Proteins in archaeological human dental calculus from a 13th-century Mongol-era permafrost cemetery

Dental calculus is dental plaque that has mineralised on the teeth during life. It traps proteins from oral bacteria, saliva, gum inflammation and food. These samples were scraped from the teeth of adults buried in permafrost graves of Mongol-era elites in northern Mongolia. The proteins were extracted, digested with trypsin and identified by shotgun mass spectrometry against human, bacterial and dairy protein sequences.

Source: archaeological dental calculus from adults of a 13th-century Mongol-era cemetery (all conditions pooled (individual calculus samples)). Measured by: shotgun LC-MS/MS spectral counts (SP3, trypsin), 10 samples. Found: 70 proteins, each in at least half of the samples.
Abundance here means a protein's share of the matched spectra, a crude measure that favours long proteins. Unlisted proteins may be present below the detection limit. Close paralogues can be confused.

| Gene name | Name | Organism | Share (%) | Found in |
| --- | --- | --- | --- | --- |
| ALB | Albumin | Homo sapiens | 4.7 | 10/10 |
| COL1A1 | Collagen alpha-1(I) chain | Homo sapiens | 2.9 | 10/10 |
| COL1A2 | Collagen alpha-2(I) chain | Homo sapiens | 2.3 | 9/10 |
| MPO | Myeloperoxidase | Homo sapiens | 2 | 10/10 |
| LYZ | Lysozyme C | Homo sapiens | 1.8 | 10/10 |
| KRT6A | Keratin, type II cytoskeletal 6A | Homo sapiens | 1.7 | 6/10 |
| gap | Glyceraldehyde-3-phosphate dehydrogenase | Actinomyces israelii | 1.7 | 10/10 |
| KRT14 | Keratin, type I cytoskeletal 14 | Homo sapiens | 1.6 | 7/10 |
| KRT5 | Keratin, type II cytoskeletal 5 | Homo sapiens | 1.5 | 6/10 |
| LTF | Lactotransferrin | Homo sapiens | 1.5 | 10/10 |
| SERPINA1 | Alpha-1-antitrypsin | Homo sapiens | 1.5 | 9/10 |
| S100A8 | Protein S100-A8 | Homo sapiens | 1.3 | 10/10 |
| S100A9 | Protein S100-A9 | Homo sapiens | 1.3 | 9/10 |
| ACTG1 | Actin, cytoplasmic 2 | Homo sapiens | 1.2 | 10/10 |
| tuf | Elongation factor Tu | Arachnia propionica | 1.1 | 10/10 |
| CTSG | Cathepsin G | Homo sapiens | 1 | 9/10 |
| SERPINC1 | Antithrombin-III | Homo sapiens | 0.95 | 9/10 |
| PIP | Prolactin-inducible protein | Homo sapiens | 0.95 | 9/10 |
| gpmA | 2,3-bisphosphoglycerate-dependent phosphoglycerate mutase | Actinomyces israelii | 0.93 | 8/10 |
| DEFA3 | Neutrophil defensin 3 | Homo sapiens | 0.83 | 9/10 |
| AMY1A | Alpha-amylase 1A | Homo sapiens | 0.83 | 8/10 |
| H4C1 | Histone H4 | Homo sapiens | 0.65 | 7/10 |
| atpA | ATP synthase subunit alpha | Actinomyces oris | 0.64 | 8/10 |
| SERPINA3 | Alpha-1-antichymotrypsin | Homo sapiens | 0.62 | 9/10 |
| dnaK | Chaperone protein DnaK | Arachnia propionica | 0.6 | 9/10 |
| atpD | ATP synthase subunit beta | Actinomyces oris | 0.58 | 9/10 |
| C3 | Complement C3 | Homo sapiens | 0.53 | 8/10 |
| ZG16B | Pancreatic adenocarcinoma up-regulated factor | Homo sapiens | 0.47 | 9/10 |
| RNASE3 | Eosinophil cationic protein | Homo sapiens | 0.44 | 8/10 |
| SERPINB1 | Leukocyte elastase inhibitor | Homo sapiens | 0.44 | 9/10 |
| PRTN3 | Myeloblastin | Homo sapiens | 0.43 | 9/10 |
| ELANE | Neutrophil elastase | Homo sapiens | 0.42 | 9/10 |
| OHJ16_02525 | 6-phosphofructokinase | Actinomyces israelii | 0.42 | 7/10 |
| fumC | Fumarate hydratase class II | Arachnia propionica | 0.37 | 7/10 |
| HBB | Hemoglobin subunit beta | Homo sapiens | 0.37 | 8/10 |
| LCN1 | Lipocalin-1 | Homo sapiens | 0.33 | 8/10 |
| IGKC | Immunoglobulin kappa constant | Homo sapiens | 0.27 | 7/10 |
| IGHA1 | Immunoglobulin heavy constant alpha 1 | Homo sapiens | 0.26 | 5/10 |
| SLPI | Antileukoproteinase | Homo sapiens | 0.26 | 8/10 |
| SERPINB3 | Serpin B3 | Homo sapiens | 0.25 | 7/10 |
| pckG | Phosphoenolpyruvate carboxykinase | Arachnia propionica | 0.24 | 5/10 |
| EEF1A1 | Elongation factor 1-alpha 1 | Homo sapiens | 0.23 | 5/10 |
| DMBT1 | Scavenger receptor cysteine-rich domain-containing protein DMBT1 | Homo sapiens | 0.23 | 7/10 |
| P0DOX5 | Immunoglobulin gamma-1 heavy chain | Homo sapiens | 0.21 | 8/10 |
| AZGP1 | Zinc-alpha-2-glycoprotein | Homo sapiens | 0.21 | 5/10 |
| atpD_12 | ATP synthase subunit beta | bioreactor metagenome | 0.2 | 9/10 |
| AZU1 | Azurocidin | Homo sapiens | 0.19 | 8/10 |
| SPP2 | Secreted phosphoprotein 24 | Homo sapiens | 0.17 | 5/10 |
| MGP | Matrix Gla protein | Homo sapiens | 0.17 | 6/10 |
| VTN | Vitronectin | Homo sapiens | 0.17 | 6/10 |
| PGLYRP1 | Peptidoglycan recognition protein 1 | Homo sapiens | 0.17 | 6/10 |
| UBA52 | Ubiquitin-ribosomal protein eL40 fusion protein | Homo sapiens | 0.17 | 5/10 |
| AHSG | Alpha-2-HS-glycoprotein | Homo sapiens | 0.17 | 7/10 |
| MMP9 | Matrix metalloproteinase-9 | Homo sapiens | 0.17 | 8/10 |
| AMBN | Ameloblastin | Homo sapiens | 0.15 | 6/10 |
| BPI | Bactericidal permeability-increasing protein | Homo sapiens | 0.15 | 5/10 |
| LEG1 | Protein LEG1 homolog | Homo sapiens | 0.14 | 6/10 |
| HBA1 | Hemoglobin subunit alpha | Homo sapiens | 0.12 | 5/10 |
| HSPA1A | Heat shock 70 kDa protein 1A | Homo sapiens | 0.12 | 5/10 |
| CA6 | Carbonic anhydrase 6 | Homo sapiens | 0.11 | 7/10 |
| H3-3A | Histone H3.3 | Homo sapiens | 0.08 | 5/10 |
| F2 | Prothrombin | Homo sapiens | 0.079 | 5/10 |
| GAPDH | Glyceraldehyde-3-phosphate dehydrogenase | Homo sapiens | 0.074 | 5/10 |
| P0DOX2 | Immunoglobulin alpha-2 heavy chain | Homo sapiens | 0.072 | 5/10 |
| TKT | Transketolase | Homo sapiens | 0.071 | 5/10 |
| P0DOX8 | Immunoglobulin lambda-1 light chain | Homo sapiens | 0.069 | 5/10 |
| PPIB | Peptidyl-prolyl cis-trans isomerase B | Homo sapiens | 0.065 | 6/10 |
| SERPING1 | Plasma protease C1 inhibitor | Homo sapiens | 0.062 | 5/10 |
| IGHG2 | Immunoglobulin heavy constant gamma 2 | Homo sapiens | 0.055 | 5/10 |
| PLBD1 | Phospholipase B-like 1 | Homo sapiens | 0.049 | 5/10 |

Besides bacterial housekeeping enzymes such as elongation factor Tu, glyceraldehyde-3-phosphate dehydrogenase and DnaK, much of the human signal comes from neutrophil proteins: the granule proteins myeloperoxidase, cathepsin G, neutrophil elastase, myeloblastin and defensin 3, and the cytosolic S100-A8/A9. These are typical of gingival crevicular fluid and gum inflammation. Salivary proteins such as lysozyme, prolactin-inducible protein, alpha-amylase, lipocalin-1 and DMBT1 are also well represented. The type I collagen may come from the tooth or surrounding bone rather than from the calculus itself. The values are each protein's share of the spectra, not absolute amounts.